Proteins of human intrahepatic cholangiocarcinoma cell lines CCLP and RBE (whole-cell lysate) (rows 1–531 of 2657)

Whole-cell protein extracts from two human intrahepatic cholangiocarcinoma lines were profiled together. CCLP carries wild-type IDH1, while RBE carries a mutant IDH1 that produces the oncometabolite 2-hydroxyglutarate. RBE was also grown with AG-120 (ivosidenib), a selective inhibitor of mutant IDH1. The three samples were labelled with light, medium and heavy dimethyl tags, combined, and measured together by data-independent acquisition.

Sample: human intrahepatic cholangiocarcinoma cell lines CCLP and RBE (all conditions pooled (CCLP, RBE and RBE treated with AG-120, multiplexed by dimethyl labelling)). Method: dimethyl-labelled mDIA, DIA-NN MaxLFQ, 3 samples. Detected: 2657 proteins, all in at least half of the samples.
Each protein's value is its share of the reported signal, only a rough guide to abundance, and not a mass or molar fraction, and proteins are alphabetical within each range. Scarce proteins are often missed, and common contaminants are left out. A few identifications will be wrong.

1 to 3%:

| Gene | Protein id |
| --- | --- |
| GAPDH | P04406 |

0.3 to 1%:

| Gene name | Protein id |
| --- | --- |
| ACTB/ACTG1 | P60709 |
| ALDH1A1 | P00352 |
| ALDOA | P04075 |
| ANXA2 | P07355 |
| CFL1 | P23528 |
| EEF1A1/EEF1A1P5 | P68104 |
| ENO1 | P06733 |
| FLNA | P21333 |
| H1-4 | P10412 |
| H1-5 | P16401 |
| H2AX | P16104 |
| H2BC12/H2BC5/H2BC4/… | O60814 |
| H3-3A | P84243 |
| H4C1 | P62805 |
| HSP90AA1 | P07900 |
| HSP90AB1 | P08238 |
| HSP90B1 | P14625 |
| HSPA1A/HSPA1B | P0DMV8 |
| HSPA5 | P11021 |
| HSPA6 | P17066 |
| HSPA8 | P11142 |
| HSPE1 | P61604 |
| KRT18 | P05783 |
| KRT19 | P08727 |
| KRT7 | P08729 |
| KRT8 | P05787 |
| LDHA | P00338 |
| LMNA | P02545 |
| MYL6 | P60660 |
| NPM1 | P06748 |
| PFN1 | P07737 |
| PKM | P14618 |
| PRDX1 | Q06830 |
| RPS27A | P62979 |
| TAGLN2 | P37802 |
| TKT | P29401 |
| TPI1 | P60174 |
| TRAP1 | Q12931 |
| TUBA1C | Q9BQE3 |
| TUBA4A | P68366 |
| TUBB | P07437 |
| TUBB3 | Q13509 |
| TUBB4B | P68371 |
| VIM | P08670 |
| YWHAQ | P27348 |
| YWHAZ | P63104 |

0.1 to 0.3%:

| Gene name | Accession |
| --- | --- |
| ACTN4 | O43707 |
| ACTR3 | P61158 |
| AHNAK | Q09666 |
| AKR1B1 | P15121 |
| ALDOC | P09972 |
| ANXA1 | P04083 |
| ANXA5 | P08758 |
| ARHGDIA | P52565 |
| ARPC1B | O15143 |
| ATP5F1A | P25705 |
| ATP5F1B | P06576 |
| ATP5F1D | P30049 |
| ATP5ME | P56385 |
| ATP5PO | P48047 |
| CALR | P27797 |
| CCT2 | P78371 |
| CCT6A | P40227 |
| CCT8 | P50990 |
| CKB | P12277 |
| CLIC1 | O00299 |
| COTL1 | Q14019 |
| CS | O75390 |
| CTSD | P07339 |
| EEF1B2 | P24534 |
| EEF1D | P29692 |
| EEF1G | P26641 |
| EEF2 | P13639 |
| EIF4A1 | P60842 |
| EIF5A | P63241 |
| ERP29 | P30040 |
| ESYT1 | Q9BSJ8 |
| FH | P07954 |
| FLNB | O75369 |
| FUS | P35637 |
| G6PD | P11413 |
| GDI2 | P50395 |
| GOT2 | P00505 |
| GPI | P06744 |
| H2AC11/H2AC20/H2AC18/… | P0C0S8 |
| H2BC26 | Q8N257 |
| HNRNPA1 | P09651 |
| HNRNPA2B1 | P22626 |
| HNRNPD | Q14103 |
| HNRNPDL | O14979 |
| HNRNPK | P61978 |
| HNRNPL | P14866 |
| HNRNPU | Q00839 |
| HSPA9 | P38646 |
| HSPB1 | P04792 |
| HSPD1 | P10809 |
| ITGB1 | P05556 |
| LASP1 | Q14847 |
| LDHB | P07195 |
| LGALS1 | P09382 |
| MAGEA4 | P43358 |
| MDH1 | P40925 |
| MDH2 | P40926 |
| MYH9 | P35579 |
| MYL12B/MYL12A | O14950 |
| NACA | E9PAV3 |
| NCL | P19338 |
| NME1 | P15531 |
| NUTF2 | P61970 |
| P4HB | P07237 |
| PCBP1 | Q15365 |
| PCBP2 | Q15366 |
| PDIA3 | P30101 |
| PEBP1 | P30086 |
| PGK1 | P00558 |
| PHB1 | P35232 |
| PHB2 | Q99623 |
| PPIA | P62937 |
| PPIB | P23284 |
| PRDX5 | P30044 |
| PRDX6 | P30041 |
| PTMA | P06454 |
| RAB11B | Q15907 |
| RAN | P62826 |
| RAP1B | P61224 |
| RPL11 | P62913 |
| RPL12 | P30050 |
| RPL14 | P50914 |
| RPL17 | P18621 |
| RPL18 | Q07020 |
| RPL22 | P35268 |
| RPL23A | P62750 |
| RPL27 | P61353 |
| RPL29 | P47914 |
| RPL35 | P42766 |
| RPL6 | Q02878 |
| RPL7 | P18124 |
| RPL7A | P62424 |
| RPLP2 | P05387 |
| RPS14 | P62263 |
| RPS16 | P62249 |
| RPS18 | P62269 |
| RPS2 | P15880 |
| RPS25 | P62851 |
| RPS29 | P62273 |
| RPS3 | P23396 |
| RPS3A | P61247 |
| RPS8 | P62241 |
| RPSA | P08865 |
| RTN4 | Q9NQC3 |
| S100A11 | P31949 |
| S100A6 | P06703 |
| SET | Q01105 |
| SLC25A3 | Q00325 |
| SLC25A5 | P05141 |
| SSB | P05455 |
| STIP1 | P31948 |
| SUMO2 | P61956 |
| TMSB4X | P62328 |
| TPM3 | P06753 |
| TUBB2A | Q13885 |
| TUBB4A | P04350 |
| TUBB6 | Q9BUF5 |
| TXN | P10599 |
| UBE2N | P61088 |
| UGDH | O60701 |
| VCL | P18206 |
| VDAC1 | P21796 |
| VDAC2 | P45880 |
| YWHAB | P31946 |
| YWHAE | P62258 |
| YWHAG | P61981 |
| ZNF638 | Q14966 |

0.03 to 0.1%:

| Gene | Protein id |
| --- | --- |
| ABCF2 | Q9UG63 |
| ACAA2 | P42765 |
| ACADVL | P49748 |
| ACLY | P53396 |
| ACTN1 | P12814 |
| ACTR2 | P61160 |
| ADA | P00813 |
| AHCY | P23526 |
| AHNAK2 | Q8IVF2 |
| AK2 | P54819 |
| AKAP12 | Q02952 |
| AKR1A1 | P14550 |
| ALDH1A3 | P47895 |
| ALDH2 | P05091 |
| ALDH3A2 | P51648 |
| ALDH7A1 | P49419 |
| ALYREF | Q86V81 |
| ANP32A | P39687 |
| ANP32B | Q92688 |
| ANXA11 | P50995 |
| ANXA3 | P12429 |
| ANXA4 | P09525 |
| ANXA7 | P20073 |
| AP1B1 | Q10567 |
| AP2B1 | P63010 |
| APMAP | Q9HDC9 |
| APRT | P07741 |
| ARF3/ARF1 | P61204 |
| ARF4 | P18085 |
| ARPC2 | O15144 |
| ARPC5 | O15511 |
| ASPH | Q12797 |
| ATIC | P31939 |
| ATP1A1 | P05023 |
| ATP2A2 | P16615 |
| ATP5F1C | P36542 |
| ATP5MG | O75964 |
| ATP5MK | Q96IX5 |
| ATP5PB | P24539 |
| ATP5PD | O75947 |
| ATXN10 | Q9UBB4 |
| BCAP31 | P51572 |
| CALB2 | P22676 |
| CALM1/CALM2/CALM3 | P0DP23 |
| CANX | P27824 |
| CAP1 | Q01518 |
| CAPRIN1 | Q14444 |
| CAPZA1 | P52907 |
| CAPZB | P47756 |
| CAV2 | P51636 |
| CAVIN1 | Q6NZI2 |
| CBR1 | P16152 |
| CBX3 | Q13185 |
| CCT3 | P49368 |
| CCT4 | P50991 |
| CCT5 | P48643 |
| CCT7 | Q99832 |
| CD59 | P13987 |
| CDC37 | Q16543 |
| CDC42 | P60953 |
| CHCHD3 | Q9NX63 |
| CLTA | P09496 |
| CLTB | P09497 |
| CLTC | Q00610 |
| CLUH | O75153 |
| CNN2 | Q99439 |
| CNPY2 | Q9Y2B0 |
| COL11A1 | P12107 |
| COPZ1 | P61923 |
| CORO1C | Q9ULV4 |
| COX4I1 | P13073 |
| COX5B | P10606 |
| CPT1A | P50416 |
| CSE1L | P55060 |
| CTNNA1 | P35221 |
| CTSB | P07858 |
| CTTN | Q14247 |
| CTTNBP2NL | Q9P2B4 |
| DAD1 | P61803 |
| DDX17 | Q92841 |
| DDX21 | Q9NR30 |
| DDX5 | P17844 |
| DEK | P35659 |
| DHX15 | O43143 |
| DHX9 | Q08211 |
| DLST | P36957 |
| DNAJB1 | P25685 |
| DNM2 | P50570 |
| DPYSL2 | Q16555 |
| DSTN | P60981 |
| DYNC1H1 | Q14204 |
| EHD4 | Q9H223 |
| EIF2S1 | P05198 |
| EIF3E | P60228 |
| EIF3F | O00303 |
| EIF3H | O15372 |
| EIF4A2 | Q14240 |
| EIF4A3 | P38919 |
| EIF4H | Q15056 |
| EIF5 | P55010 |
| EIF6 | P56537 |
| ERH | P84090 |
| ETFA | P13804 |
| ETFB | P38117 |
| EWSR1 | Q01844 |
| EZR | P15311 |
| FABP5 | Q01469 |
| FBL | P22087 |
| FDXR | P22570 |
| FKBP1A | P62942 |
| FLNC | Q14315 |
| GARS1 | P41250 |
| GLO1 | Q04760 |
| GLRX3 | O76003 |
| GLUD1 | P00367 |
| GNAI2 | P04899 |
| GNB1 | P62873 |
| GNB2 | P62879 |
| GRPEL1 | Q9HAV7 |
| GSDMD | P57764 |
| GSN | P06396 |
| GSR | P00390 |
| GSTO1 | P78417 |
| GSTP1 | P09211 |
| GTF2I | P78347 |
| HADHA | P40939 |
| HADHB | P55084 |
| HDGF | P51858 |
| HINT1 | P49773 |
| HMGB2 | P26583 |
| HNRNPA3 | P51991 |
| HNRNPC | P07910 |
| HNRNPF | P52597 |
| HNRNPH1 | P31943 |
| HNRNPM | P52272 |
| HNRNPR | O43390 |
| HNRNPUL2 | Q1KMD3 |
| HSPA4 | P34932 |
| HSPH1 | Q92598 |
| ILF2 | Q12905 |
| ILF3 | Q12906 |
| IMMT | Q16891 |
| IMPDH2 | P12268 |
| IPO5 | O00410 |
| IPO7 | O95373 |
| IQGAP1 | P46940 |
| ITGA3 | P26006 |
| KARS1 | Q15046 |
| KHDRBS1 | Q07666 |
| KHSRP | Q92945 |
| KPNB1 | Q14974 |
| LAMP1 | P11279 |
| LMNB1 | P20700 |
| LMNB2 | Q03252 |
| LPP | Q93052 |
| LRPPRC | P42704 |
| LRRC59 | Q96AG4 |
| LRRFIP1 | Q32MZ4 |
| LTA4H | P09960 |
| MAP1B | P46821 |
| MAP4 | P27816 |
| MAPRE1 | Q15691 |
| ME2 | P23368 |
| MRPL12 | P52815 |
| MT-CO2 | P00403 |
| MTHFD1 | P11586 |
| MVP | Q14764 |
| MYL9 | P24844 |
| MYO1C | O00159 |
| NAP1L1 | P55209 |
| NASP | P49321 |
| NDUFA4 | O00483 |
| NHERF1 | O14745 |
| NIBAN2 | Q96TA1 |
| NIT2 | Q9NQR4 |
| NME2 | P22392 |
| NONO | Q15233 |
| NOP2 | P46087 |
| NOP56 | O00567 |
| NOP58 | Q9Y2X3 |
| NPEPPS | P55786 |
| NUCKS1 | Q9H1E3 |
| NUDC | Q9Y266 |
| NUDT5 | Q9UKK9 |
| OCIAD2 | Q56VL3 |
| OLA1 | Q9NTK5 |
| OTUB1 | Q96FW1 |
| PA2G4 | Q9UQ80 |
| PABPC1 | P11940 |
| PAICS | P22234 |
| PARK7 | Q99497 |
| PBXIP1 | Q96AQ6 |
| PCNA | P12004 |
| PDHB | P11177 |
| PDIA4 | P13667 |
| PDIA6 | Q15084 |
| PDLIM1 | O00151 |
| PEA15 | Q15121 |
| PFDN2 | Q9UHV9 |
| PFKP | Q01813 |
| PGAM1 | P18669 |
| PGD | P52209 |
| PHGDH | O43175 |
| PLEC | Q15149 |
| PLIN3 | O60664 |
| PLS3 | P13797 |
| PMM2 | O15305 |
| PPA1 | Q15181 |
| PPA2 | Q9H2U2 |
| PPP2R1A | P30153 |
| PRDX2 | P32119 |
| PRDX3 | P30048 |
| PRDX4 | Q13162 |
| PRKCSH | P14314 |
| PRKDC | P78527 |
| PRMT1 | Q99873 |
| PSAP | P07602 |
| PSAT1 | Q9Y617 |
| PSMA1 | P25786 |
| PSMA3 | P25788 |
| PSMA5 | P28066 |
| PSMA6 | P60900 |
| PSMA7 | O14818 |
| PSMB4 | P28070 |
| PSMC2 | P35998 |
| PSMD11 | O00231 |
| PSMD13 | Q9UNM6 |
| PSMD2 | Q13200 |
| PSME1 | Q06323 |
| PTBP1 | P26599 |
| PTGES3 | Q15185 |
| RAB1A | P62820 |
| RAB5C | P51148 |
| RAB7A | P51149 |
| RAC1 | P63000 |
| RACK1 | P63244 |
| RAD23B | P54727 |
| RANBP1 | P43487 |
| RARS1 | P54136 |
| RBBP4 | Q09028 |
| RBM14 | Q96PK6 |
| RBMX | P38159 |
| RCN1 | Q15293 |
| RHOA | P61586 |
| RHOG | P84095 |
| RNH1 | P13489 |
| ROCK2 | O75116 |
| RPL10 | P27635 |
| RPL13 | P26373 |
| RPL13A | P40429 |
| RPL15 | P61313 |
| RPL18A | Q02543 |
| RPL19 | P84098 |
| RPL23 | P62829 |
| RPL24 | P83731 |
| RPL27A | P46776 |
| RPL28 | P46779 |
| RPL3 | P39023 |
| RPL31 | P62899 |
| RPL32 | P62910 |
| RPL36 | Q9Y3U8 |
| RPL4 | P36578 |
| RPL5 | P46777 |
| RPL8 | P62917 |
| RPL9 | P32969 |
| RPLP0 | P05388 |
| RPN1 | P04843 |
| RPS11 | P62280 |
| RPS12 | P25398 |
| RPS13 | P62277 |
| RPS15 | P62841 |
| RPS15A | P62244 |
| RPS17 | P08708 |
| RPS19 | P39019 |
| RPS20 | P60866 |
| RPS21 | P63220 |
| RPS27 | P42677 |
| RPS28 | P62857 |
| RPS4X | P62701 |
| RPS5 | P46782 |
| RPS6 | P62753 |
| RPS7 | P62081 |
| RPS9 | P46781 |
| RSL1D1 | O76021 |
| RUVBL1 | Q9Y265 |
| S100A10 | P60903 |
| SARNP | P82979 |
| SEC61B | P60468 |
| SEPTIN2 | Q15019 |
| SEPTIN7 | Q16181 |
| SEPTIN9 | Q9UHD8 |
| SFPQ | P23246 |
| SFXN1 | Q9H9B4 |
| SGTA | O43765 |
| SH3BGRL3 | Q9H299 |
| SHMT2 | P34897 |
| SKP1 | P63208 |
| SLC25A6 | P12236 |
| SLIRP | Q9GZT3 |
| SND1 | Q7KZF4 |
| SNRPD2 | P62316 |
| SNRPD3 | P62318 |
| SNU13 | P55769 |
| SOD1 | P00441 |
| SPTAN1 | Q13813 |
| SPTBN1 | Q01082 |
| SQOR | Q9Y6N5 |
| SRI | P30626 |
| SRP14 | P37108 |
| SRP9 | P49458 |
| SRSF1 | Q07955 |
| SRSF2 | Q01130 |
| SRSF6 | Q13247 |
| SRSF7 | Q16629 |
| SRSF9 | Q13242 |
| SSBP1 | Q04837 |
| SSR1 | P43307 |
| ST13 | P50502 |
| STMN1 | P16949 |
| STOML2 | Q9UJZ1 |
| SUB1 | P53999 |
| SUCLG1 | P53597 |
| TALDO1 | P37837 |
| TARS1 | P26639 |
| TBCA | O75347 |
| TCP1 | P17987 |
| TFG | Q92734 |
| TGM2 | P21980 |
| TLN1 | Q9Y490 |
| TMED9 | Q9BVK6 |
| TMPO | P42167 |
| TOP1 | P11387 |
| TPD52L2 | O43399 |
| TPM1 | P09493 |
| TPM4 | P67936 |
| TUFM | P49411 |
| TXNDC17 | Q9BRA2 |
| TXNDC5 | Q8NBS9 |
| UBA1 | P22314 |
| UBAP2L | Q14157 |
| UBE2V1 | Q13404 |
| UQCRC2 | P22695 |
| USO1 | O60763 |
| VARS1 | P26640 |
| VAT1 | Q99536 |
| VCP | P55072 |
| VDAC3 | Q9Y277 |
| WARS1 | P23381 |
| WDR1 | O75083 |
| WDR74 | Q6RFH5 |
| XRCC5 | P13010 |
| XRCC6 | P12956 |
| YARS1 | P54577 |
| YBX1 | P67809 |
| YBX3 | P16989 |
| YWHAH | Q04917 |
| ZYX | Q15942 |

Glycolytic enzymes (GAPDH, PKM, ALDOA, TPI1, ENO1, LDHA), heat shock chaperones and histones dominate the top. The simple-epithelium keratins KRT7, KRT8, KRT18 and KRT19 rank highly, as expected for cells of biliary origin. Each value pools two different cell lines and the inhibitor-treated condition, so it describes the mixture rather than any single line. Values are each protein's share of the total measured intensity, not absolute amounts, and the replicates are repeat cultures of the same two cell lines.